== Human plasma proteins captured by streptolysin O versus a GFP control bait (undiluted plasma) ==

Recombinant streptolysin O (SLO), a cholesterol-dependent pore-forming toxin secreted by group A Streptococcus (Streptococcus pyogenes), was immobilised on Strep-Tactin resin and incubated with undiluted pooled human plasma. Bound proteins were eluted with biotin and compared with pull-downs using a tagged GFP bait, which shows what sticks to the resin and tag regardless of bait.

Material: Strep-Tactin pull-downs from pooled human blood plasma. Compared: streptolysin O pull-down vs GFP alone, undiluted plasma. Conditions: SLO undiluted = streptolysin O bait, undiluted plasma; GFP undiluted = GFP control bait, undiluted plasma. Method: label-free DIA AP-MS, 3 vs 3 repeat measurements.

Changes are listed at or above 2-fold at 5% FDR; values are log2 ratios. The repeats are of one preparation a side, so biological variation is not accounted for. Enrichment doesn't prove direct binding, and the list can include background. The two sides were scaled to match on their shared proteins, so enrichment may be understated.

Of 187 proteins compared, 72 were enriched.

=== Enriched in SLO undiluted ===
Immunoglobulin lambda variable 1-47 (IGLV1-47) [P01700]: +6.0, 3/3 agree, q=2e-08; Immunoglobulin lambda variable 3-27 (IGLV3-27) [P01718]: +5.8, 3/3 agree, q=2e-08; Complement component C7 (C7) [P10643]: +5.5, 3/3 agree, q=6e-08; Complement C1q subcomponent subunit B (C1QB) [P02746]: +5.4, 3/3 agree, q=3e-06; Complement C5 (C5) [P01031]: +5.0, 3/3 agree, q=2e-07; Immunoglobulin lambda constant 2 (IGLC2) [P0DOY2]: +5.0, 3/3 agree, q=0.0002; Complement component C9 (C9) [P02748]: +4.9, 3/3 agree, q=6e-08; Immunoglobulin heavy constant gamma 1 (IGHG1) [P01857]: +4.7, 3/3 agree, q=3e-08; Complement C1s subcomponent (C1S) [P09871]: +4.7, 3/3 agree, q=2e-07; Properdin (CFP) [P27918]: +4.6, 3/3 agree, q=2e-07; Immunoglobulin lambda variable 3-9 (IGLV3-9) [A0A075B6K5]: +4.5, 3/3 agree, q=6e-08; Complement component C8 alpha chain (C8A) [P07357]: +4.5, 3/3 agree, q=9e-08; Immunoglobulin kappa variable 1-5 (IGKV1-5) [P01602]: +4.5, 3/3 agree, q=9e-08; Immunoglobulin kappa variable 3D-20 (IGKV3D-20) [A0A0C4DH25]: +4.4, 3/3 agree, q=1e-07; Complement C4-A (C4A) [P0C0L4]: +4.4, 3/3 agree, q=2e-07; Immunoglobulin lambda constant 7 (IGLC7) [A0M8Q6]: +4.3, 3/3 agree, q=2e-08; Immunoglobulin kappa variable 1-27 (IGKV1-27) [A0A075B6S5]: +4.3, 3/3 agree, q=2e-06; Immunoglobulin lambda-like polypeptide 5 (IGLL5) [B9A064]: +4.3, 3/3 agree, q=7e-08; Immunoglobulin lambda variable 3-10 (IGLV3-10) [A0A075B6K4]: +4.2, 3/3 agree, q=1e-07; Complement C1r subcomponent (C1R) [P00736]: +4.2, 3/3 agree, q=1e-07; Immunoglobulin heavy constant gamma 4 (IGHG4) [P01861]: +4.0, 3/3 agree, q=9e-08; Ig-like domain-containing protein (A0A0J9YY99): +3.9, 3/3 agree, q=1e-07; Immunoglobulin kappa constant (IGKC) [P01834]: +3.6, 3/3 agree, q=2e-07; Immunoglobulin kappa variable 1D-33 (IGKV1D-33) [P01593]: +3.6, 3/3 agree, q=1e-06; Immunoglobulin heavy variable 4-61 (IGHV4-61) [A0A0C4DH41]: +3.3, 3/3 agree, q=2e-07.
Immunoglobulin heavy variable 1-2 (IGHV1-2) [P23083]: +3.3, 3/3 agree, q=2e-06; Immunoglobulin kappa variable 2-28 (IGKV2-28) [A0A075B6P5]: +3.2, 3/3 agree, q=2e-07; Immunoglobulin heavy constant alpha 1 (IGHA1) [P01876]: +3.2, 3/3 agree, q=2e-07; Immunoglobulin heavy variable 3-49 (IGHV3-49) [A0A0A0MS15]: +3.2, 3/3 agree, q=1e-06; Plasma protease C1 inhibitor (SERPING1) [P05155]: +3.1, 3/3 agree, q=2e-06; Immunoglobulin heavy variable 5-51 (IGHV5-51) [A0A0C4DH38]: +3.0, 3/3 agree, q=6e-07; Complement C3 (C3) [P01024]: +3.0, 3/3 agree, q=4e-07; Immunoglobulin kappa variable 3D-11 (IGKV3D-11) [A0A0A0MRZ8]: +2.9, 3/3 agree, q=6e-07; Immunoglobulin heavy variable 2-70D (IGHV2-70D) [A0A0C4DH43]: +2.8, 3/3 agree, q=1e-05; Immunoglobulin kappa variable 3-20 (IGKV3-20) [P01619]: +2.8, 3/3 agree, q=7e-07; Complement C4-B (C4B) [P0C0L5]: +2.8, 3/3 agree, q=4e-07; C4b-binding protein alpha chain (C4BPA) [P04003]: +2.6, 3/3 agree, q=1e-06; Immunoglobulin heavy variable 3-7 (IGHV3-7) [P01780]: +2.4, 3/3 agree, q=1e-06; Immunoglobulin heavy constant gamma 3 (IGHG3) [P01860]: +2.4, 3/3 agree, q=2e-06; Immunoglobulin heavy variable 4-28 (IGHV4-28) [A0A0C4DH34]: +2.3, 3/3 agree, q=0.002; Apolipoprotein E (APOE) [P02649]: +2.2, 3/3 agree, q=9e-05; Immunoglobulin heavy variable 3-74 (IGHV3-74) [A0A0B4J1X5]: +2.2, 3/3 agree, q=3e-05; Immunoglobulin kappa variable 3D-15 (IGKV3D-15) [A0A087WSY6]: +2.1, 3/3 agree, q=6e-05; Immunoglobulin kappa variable 4-1 (IGKV4-1) [P06312]: +2.0, 3/3 agree, q=0.0001; Plasminogen (PLG) [P00747]: +2.0, 3/3 agree, q=3e-05; Apolipoprotein C-IV (APOC4) [P55056]: +1.7, 3/3 agree, q=0.03; Vitamin K-dependent protein S (PROS1) [P07225]: +1.6, 3/3 agree, q=0.0008; Immunoglobulin heavy constant gamma 2 (IGHG2) [P01859]: +1.6, 3/3 agree, q=5e-05; Immunoglobulin lambda variable 3-19 (IGLV3-19) [P01714]: +1.4, 3/3 agree, q=0.001; Serum amyloid A-4 protein (SAA4) [P35542]: +1.4, 3/3 agree, q=0.0008.
Clusterin (CLU) [P10909]: +1.3, 3/3 agree, q=0.0002; Endoplasmic reticulum chaperone BiP (HSPA5) [P11021]: +1.3, 3/3 agree, q=0.0009; Carboxypeptidase N subunit 2 (CPN2) [P22792]: +1.3, 3/3 agree, q=0.008; Propionyl-CoA carboxylase beta chain, mitochondrial (PCCB) [P05166]: +1.1, 3/3 agree, q=0.007.

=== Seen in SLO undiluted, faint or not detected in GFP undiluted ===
Ig-like domain-containing protein (A0A0G2JRQ6): 3/3 replicates; Immunoglobulin lambda variable 6-57 (IGLV6-57) [P01721]: 3/3 replicates; Immunoglobulin heavy variable 3-43D (IGHV3-43D) [P0DP04]: 3/3 replicates; Platelet factor 4 (PF4) [P02776]: 3/3 replicates; Complement component C8 gamma chain (C8G) [P07360]: 3/3 replicates; Complement component C8 beta chain (C8B) [P07358]: 3/3 replicates; Complement component C6 (C6) [P13671]: 3/3 replicates; Immunoglobulin heavy constant alpha 2 (IGHA2) [P01877]: 3/3 replicates; C4b-binding protein beta chain (C4BPB) [P20851]: 3/3 replicates; Immunoglobulin lambda variable 3-21 (IGLV3-21) [P80748]: 3/3 replicates; Elongation factor Tu, mitochondrial (TUFM) [P49411]: 3/3 replicates; Immunoglobulin kappa variable 6-21 (IGKV6-21) [A0A0C4DH24]: 3/3 replicates; Polyubiquitin-B (UBB) [P0CG47]: 3/3 replicates; Immunoglobulin heavy variable 2-26 (IGHV2-26) [A0A0B4J1V2]: 3/3 replicates; Probable non-functional immunoglobulin heavy variable 3-38-3 (IGHV3-38-3) [P0DTE1]: 3/3 replicates; Immunoglobulin heavy variable 3-15 (IGHV3-15) [A0A0B4J1V0]: 3/3 replicates; Immunoglobulin kappa variable 1-8 (IGKV1-8) [A0A0C4DH67]: 3/3 replicates; Cystatin-S (CST4) [P01036]: 3/3 replicates.

Immunoglobulin chains and complement proteins dominate what SLO retains, including classical-pathway starters (C1q, C1r, C1s, C4) and terminal components (C5 to C9). Most adults carry antibodies to streptolysin O from earlier streptococcal exposure, so many plasma proteins here may be held through bound antibody and activated complement rather than contacting the toxin directly.